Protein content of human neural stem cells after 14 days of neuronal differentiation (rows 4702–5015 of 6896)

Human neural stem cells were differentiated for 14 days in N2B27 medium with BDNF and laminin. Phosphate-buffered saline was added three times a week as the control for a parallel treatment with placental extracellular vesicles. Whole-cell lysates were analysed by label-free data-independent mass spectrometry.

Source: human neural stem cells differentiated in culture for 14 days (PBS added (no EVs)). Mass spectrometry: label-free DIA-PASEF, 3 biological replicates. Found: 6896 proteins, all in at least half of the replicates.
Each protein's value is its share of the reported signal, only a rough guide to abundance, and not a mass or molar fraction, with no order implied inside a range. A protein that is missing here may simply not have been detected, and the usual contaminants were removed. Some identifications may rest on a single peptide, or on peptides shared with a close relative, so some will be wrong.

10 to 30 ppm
ABCC1 Multidrug resistance-associated protein 1
ABHD6 Monoacylglycerol lipase ABHD6
ABTB3 Ankyrin repeat- and BTB/POZ domain-containing protein 3
ACAP3 Arf-GAP with coiled-coil, ANK repeat and PH domain-containing protein 3
ACTR5 Actin-related protein 5
ACVR2A Activin receptor type-2A
ADAM17 Disintegrin and metalloproteinase domain-containing protein 17
ADGRV1 Adhesion G-protein coupled receptor V1
ALG1 Chitobiosyldiphosphodolichol beta-mannosyltransferase
ANGEL2 Protein angel homolog 2
ANO6 Anoctamin-6
ANXA11 Annexin A11
APLP2 Amyloid beta precursor like protein 2
ARFGEF2 Brefeldin A-inhibited guanine nucleotide-exchange protein 2
ARHGAP10 Rho GTPase-activating protein 10
ARHGAP5 Rho GTPase-activating protein 5
ARHGEF17 Rho guanine nucleotide exchange factor 17
ARMCX1 Armadillo repeat-containing X-linked protein 1
B3GALT6 Beta-1,3-galactosyltransferase 6
B3GLCT Beta-1,3-glucosyltransferase
BAG1 BAG family molecular chaperone regulator 1
BBC3 Bcl-2-binding component 3, isoforms 1/2
BCHE Cholinesterase
BDNF Neurotrophic factor BDNF precursor form
BMS1 Ribosome biogenesis protein BMS1 homolog
BOC Brother of CDO
BORCS7 BLOC-1-related complex subunit 7
BSDC1 BSD domain-containing protein 1
BTBD17 BTB/POZ domain-containing protein 17
C1orf50 Uncharacterized protein C1orf50
C2orf49 Ashwin
C5orf24 UPF0461 protein C5orf24
CACNA2D1 Voltage-dependent calcium channel subunit alpha-2/delta-1
CACNB3 Voltage-dependent L-type calcium channel subunit beta-3
CBFA2T2 Protein CBFA2T2
CCDC88C Protein Daple
CCZ1B/CCZ1 Vacuolar fusion protein CCZ1 homolog B
CDH7 Cadherin-7
CEBPZ CCAAT/enhancer-binding protein zeta
CECR2 Chromatin remodeling regulator CECR2
CERS5 Ceramide synthase 5
CERT1 Ceramide transfer protein
CIR1 Corepressor interacting with RBPJ 1
CKS1B Cyclin-dependent kinases regulatory subunit 1
CMC2 COX assembly mitochondrial protein 2 homolog
CNNM2 Metal transporter CNNM2
COG1 Conserved oligomeric Golgi complex subunit 1
COL1A1 Collagen alpha-1(I) chain
COMMD6 COMM domain-containing protein 6
CRELD2 Protein disulfide isomerase CRELD2
DCAF16 DDB1- and CUL4-associated factor 16
DCAF8 DDB1- and CUL4-associated factor 8
DDX27 Probable ATP-dependent RNA helicase DDX27
DDX51 ATP-dependent RNA helicase DDX51
DDX54 ATP-dependent RNA helicase DDX54
DESI1 Desumoylating isopeptidase 1
DHPS Deoxyhypusine synthase
DHRS1 Dehydrogenase/reductase SDR family member 1
DIXDC1 Dixin
DNAJC17 DnaJ homolog subfamily C member 17
DOCK4 Dedicator of cytokinesis protein 4
DPY19L3 Protein C-mannosyl-transferase DPY19L3
E2F4 Transcription factor E2F4
EEF1AKMT2 EEF1A lysine methyltransferase 2
EFNA3 Ephrin-A3
EHD3 EH domain-containing protein 3
EIF4EBP2 Eukaryotic translation initiation factor 4E-binding protein 2
ELOA Elongin-A
ENGASE Cytosolic endo-beta-N-acetylglucosaminidase
EPB41L4A Band 4.1-like protein 4A
EPHA4 Ephrin type-A receptor 4
ERCC2 General transcription and DNA repair factor IIH helicase subunit XPD
ESRRG Estrogen-related receptor gamma
ETFDH Electron transfer flavoprotein-ubiquinone oxidoreductase, mitochondrial
FAM118B Protein FAM118B
FAM133B Protein FAM133B
FAM136A Protein FAM136A
FAM168A Protein FAM168A
FAM219A Protein FAM219A
FASTKD2 FAST kinase domain-containing protein 2, mitochondrial
FAT1 Protocadherin Fat 1
FBN2 Fibrillin-2
FBXO2 F-box only protein 2
FBXO28 F-box only protein 28
FBXO7 F-box only protein 7
FEZ1 Fasciculation and elongation protein zeta-1
FGD3 FYVE, RhoGEF and PH domain-containing protein 3
FIGNL2 Fidgetin-like protein 2
FKRP Ribitol 5-phosphate transferase FKRP
FOCAD Focadhesin
FRMD4A FERM domain-containing protein 4A
FTSJ1 tRNA (cytidine(32)/guanosine(34)-2'-O)-methyltransferase
FZD3 Frizzled-3
GABPB1 GA-binding protein subunit beta-1
GALNT17 Polypeptide N-acetylgalactosaminyltransferase 17
GAN Gigaxonin
GID8 Glucose-induced degradation protein 8 homolog
GINS2 DNA replication complex GINS protein PSF2
GMEB1 Glucocorticoid modulatory element-binding protein 1
GNL2 Nucleolar GTP-binding protein 2
GOLGA5 Golgin subfamily A member 5
GOSR1 Golgi SNAP receptor complex member 1
GPALPP1 GPALPP motifs-containing protein 1
GPAT3 Glycerol-3-phosphate acyltransferase 3
GRIA2 Glutamate receptor 2
HACL1 2-hydroxyacyl-CoA lyase 1
HAUS8 HAUS augmin-like complex subunit 8
HEATR5B HEAT repeat-containing protein 5B
HIC2 Hypermethylated in cancer 2 protein
HIF1AN Hypoxia-inducible factor 1-alpha inhibitor
HS1BP3 HCLS1-binding protein 3
HSD17B11 Estradiol 17-beta-dehydrogenase 11
IDS Iduronate 2-sulfatase
IGFBP2 Insulin-like growth factor-binding protein 2
IKBKG NF-kappa-B essential modulator
IMP3 U3 small nucleolar ribonucleoprotein protein IMP3
IMPACT Protein IMPACT
INPP5A Inositol polyphosphate-5-phosphatase A
INTS2 Integrator complex subunit 2
IRF3 Interferon regulatory factor 3
ISCA2 Iron-sulfur cluster assembly 2 homolog, mitochondrial
JAK1 Tyrosine-protein kinase JAK1
KATNB1 Katanin p80 WD40 repeat-containing subunit B1
KCTD10 BTB/POZ domain-containing adapter for CUL3-mediated RhoA degradation protein 3
KEAP1 Kelch-like ECH-associated protein 1
KGD4 Alpha-ketoglutarate dehydrogenase component 4
KIF15 Kinesin-like protein KIF15
KIN DNA/RNA-binding protein KIN17
KMT2A Histone-lysine N-methyltransferase 2A
KSR1 Kinase suppressor of Ras 1
KYAT1 Kynurenine--oxoglutarate transaminase 1
LARP4 La-related protein 4
LHX4 LIM/homeobox protein Lhx4
LIPE Hormone-sensitive lipase
LONP2 Lon protease homolog 2, peroxisomal
LONRF2 LON peptidase N-terminal domain and RING finger protein 2
LPCAT4 Lysophospholipid acyltransferase LPCAT4
LRBA Lipopolysaccharide-responsive and beige-like anchor protein
LRRK1 Leucine-rich repeat serine/threonine-protein kinase 1
LRWD1 Leucine-rich repeat and WD repeat-containing protein 1
LY6H Lymphocyte antigen 6H
LYAR Cell growth-regulating nucleolar protein
MAN1A2 Mannosyl-oligosaccharide 1,2-alpha-mannosidase IB
MAP2K3 Dual specificity mitogen-activated protein kinase kinase 3
MAP3K4 Mitogen-activated protein kinase kinase kinase 4
MAPK11 Mitogen-activated protein kinase 11
MBD1 Methyl-CpG-binding domain protein 1
MBOAT2 Membrane-bound glycerophospholipid O-acyltransferase 2
MCRS1 Microspherule protein 1
MEA1 Male-enhanced antigen 1
MED22 Mediator of RNA polymerase II transcription subunit 22
MEX3D RNA-binding protein MEX3D
MICALL1 MICAL-like protein 1
MIOS GATOR2 complex protein MIOS
MIPEP Mitochondrial intermediate peptidase
MMTAG2 Multiple myeloma tumor-associated protein 2
MNAT1 CDK-activating kinase assembly factor MAT1
MOSPD2 Motile sperm domain-containing protein 2
MPHOSPH8 M-phase phosphoprotein 8
MPI Mannose-6-phosphate isomerase
MPND MPN domain-containing protein
MRPL16 Large ribosomal subunit protein uL16m
MRPL28 Large ribosomal subunit protein bL28m
MRPL57 Large ribosomal subunit protein mL63
MTF2 Metal-response element-binding transcription factor 2
MTG1 Mitochondrial ribosome-associated GTPase 1
MTMR9 Myotubularin-related protein 9
MYD88 Myeloid differentiation primary response protein MyD88
NCEH1 Neutral cholesterol ester hydrolase 1
NCOR1 Nuclear receptor corepressor 1
NDUFAF1 Complex I intermediate-associated protein 30, mitochondrial
NELL2 Protein kinase C-binding protein NELL2
NIP7 60S ribosome subunit biogenesis protein NIP7 homolog
NKAP NF-kappa-B-activating protein
NMT2 Glycylpeptide N-tetradecanoyltransferase 2
NOC4L Nucleolar complex protein 4 homolog
NSL1 Kinetochore-associated protein NSL1 homolog
NSMCE4A Non-structural maintenance of chromosomes element 4 homolog A
NSRP1 Nuclear speckle splicing regulatory protein 1
NSUN5 28S rRNA (cytosine-C(5))-methyltransferase
NSUN6 tRNA (cytosine(72)-C(5))-methyltransferase NSUN6
NUDT9 ADP-ribose pyrophosphatase, mitochondrial
OLFM1 Noelin
P3H4 Endoplasmic reticulum protein SC65
PAK1IP1 p21-activated protein kinase-interacting protein 1
PALS1 Protein PALS1
PARD6B Partitioning defective 6 homolog beta
PARG Poly(ADP-ribose) glycohydrolase
PATJ InaD-like protein
PCDH7 Protocadherin-7
PDIA5 Protein disulfide-isomerase A5
PHYH Phytanoyl-CoA dioxygenase, peroxisomal
PI4K2A Phosphatidylinositol 4-kinase type 2-alpha
PLEKHA1 Pleckstrin homology domain-containing family A member 1
PLEKHA7 Pleckstrin homology domain-containing family A member 7
PLEKHO2 Pleckstrin homology domain-containing family O member 2
PLPPR1 Phospholipid phosphatase-related protein type 1
PMS1 PMS1 protein homolog 1
POLD3 DNA polymerase delta subunit 3
POLR3D DNA-directed RNA polymerase III subunit RPC4
POP7 Ribonuclease P protein subunit p20
PPM1F Protein phosphatase 1F
PPP1R12C Protein phosphatase 1 regulatory subunit 12C
PRKAB1 5'-AMP-activated protein kinase subunit beta-1
PRKCA Protein kinase C alpha type
PRKCG Protein kinase C gamma type
PRKCI Protein kinase C iota type
PRKD1 Serine/threonine-protein kinase D1
PRKX cAMP-dependent protein kinase catalytic subunit PRKX
PRPSAP1 Phosphoribosyl pyrophosphate synthase-associated protein 1
PRTFDC1 Phosphoribosyltransferase domain-containing protein 1
PRXL2B Prostamide/prostaglandin F synthase
PSMD10 26S proteasome non-ATPase regulatory subunit 10
PTPRJ Receptor-type tyrosine-protein phosphatase eta
PTRH2 Peptidyl-tRNA hydrolase 2, mitochondrial
PURA Transcriptional activator protein Pur-alpha
PWP1 Periodic tryptophan protein 1 homolog
PYGM Glycogen phosphorylase, muscle form
QRSL1 Glutamyl-tRNA(Gln) amidotransferase subunit A, mitochondrial
RAB9B Ras-related protein Rab-9B
RANBP10 Ran-binding protein 10
RAPGEF1 Rap guanine nucleotide exchange factor 1
RIMS1 Regulating synaptic membrane exocytosis protein 1
RNF220 E3 ubiquitin-protein ligase RNF220
RNF31 E3 ubiquitin-protein ligase RNF31
RPP25L Ribonuclease P protein subunit p25-like protein
RPS6KA1 Ribosomal protein S6 kinase alpha-1
RRM2B Ribonucleoside-diphosphate reductase subunit M2 B
RSBN1L Lysine-specific demethylase RSBN1L
RSRC1 Serine/Arginine-related protein 53
RTF2 Replication termination factor 2
RTN4IP1 NAD(P)H oxidoreductase RTN4IP1, mitochondrial
SAAL1 Protein SAAL1
SCO1 Protein SCO1 homolog, mitochondrial
SDAD1 Protein SDA1 homolog
SDHC Succinate dehydrogenase cytochrome b560 subunit, mitochondrial
SENP1 Sentrin-specific protease 1
SESN2 Sestrin-2
SETD2 Histone-lysine N-methyltransferase SETD2
SFSWAP Splicing factor, suppressor of white-apricot homolog
SFXN5 Sideroflexin-5
SH3BGRL2 SH3 domain-binding glutamic acid-rich-like protein 2
SIRT1 NAD-dependent protein deacetylase sirtuin-1
SLC23A2 Solute carrier family 23 member 2
SLC33A1 Acetyl-coenzyme A transporter 1
SLC35B4 Nucleotide sugar transporter SLC35B4
SLC35E2B Solute carrier family 35 member E2B
SLC5A6 Sodium-dependent multivitamin transporter
SMARCD2 SWI/SNF-related matrix-associated actin-dependent regulator of chromatin subfamily D member 2
SNX19 Sorting nexin-19
SNX29 Sorting nexin-29
SOD2 Superoxide dismutase [Mn], mitochondrial
SP2 Transcription factor Sp2
SPATS2L SPATS2-like protein
SPIRE1 Protein spire homolog 1
SUFU Suppressor of fused homolog
SUPT7L STAGA complex 65 subunit gamma
SVOP Synaptic vesicle 2-related protein
TACC3 Transforming acidic coiled-coil-containing protein 3
TAF12 Transcription initiation factor TFIID subunit 12
TAF4 Transcription initiation factor TFIID subunit 4
TANC2 Protein TANC2
TARS3 Threonine--tRNA ligase 2, cytoplasmic
TBC1D22A TBC1 domain family member 22A
TBC1D5 TBC1 domain family member 5
TBC1D7 TBC1 domain family member 7
TCF7L1 Transcription factor 7-like 1
TDRD3 Tudor domain-containing protein 3
TENM2 Teneurin-2
TFDP2 Transcription factor Dp-2
TLN2 Talin-2
TMEM115 Transmembrane protein 115
TMEM120A Transmembrane protein 120A
TMEM14C Transmembrane protein 14C
TMEM165 Putative divalent cation/proton antiporter TMEM165
TMEM169 Transmembrane protein 169
TMEM177 Transmembrane protein 177
TMEM50A Transmembrane protein 50A
TMSB4X Thymosin beta-4
TMTC3 Protein O-mannosyl-transferase TMTC3
TNS3 Tensin-3
TRAPPC10 Trafficking protein particle complex subunit 10
TRAPPC11 Trafficking protein particle complex subunit 11
TRAPPC6B Trafficking protein particle complex subunit 6B
TSC1 Hamartin
TTC28 Tetratricopeptide repeat protein 28
TTL Tubulin--tyrosine ligase
TXNRD2 Thioredoxin reductase 2, mitochondrial
UBAC1 Ubiquitin-associated domain-containing protein 1
UBE2F NEDD8-conjugating enzyme UBE2F
UBE2G2 Ubiquitin-conjugating enzyme E2 G2
UQCC1 Ubiquinol-cytochrome c reductase complex assembly factor 1
USP8 Ubiquitin carboxyl-terminal hydrolase 8
UTP4 U3 small nucleolar RNA-associated protein 4 homolog
UXS1 UDP-glucuronic acid decarboxylase 1
VEZF1 Vascular endothelial zinc finger 1
VLDLR Very low-density lipoprotein receptor
VTI1A Vesicle transport through interaction with t-SNAREs homolog 1A
WAC WW domain-containing adapter protein with coiled-coil
WDR19 WD repeat-containing protein 19
WDR73 Integrator complex assembly factor WDR73
WIPF2 WAS/WASL-interacting protein family member 2
XPC DNA repair protein complementing XP-C cells
XRN1 5'-3' exoribonuclease 1
ZC3H7A Zinc finger CCCH domain-containing protein 7A
ZKSCAN1 Zinc finger protein with KRAB and SCAN domains 1
ZNF143 Zinc finger protein 143
ZNF292 Zinc finger protein 292
ZNF316 Zinc finger protein 316
ZNF318 Zinc finger protein 318
ZNF512B Zinc finger protein 512B
ZNF516 Zinc finger protein 516
ZNF787 Zinc finger protein 787
ZYG11B Protein zyg-11 homolog B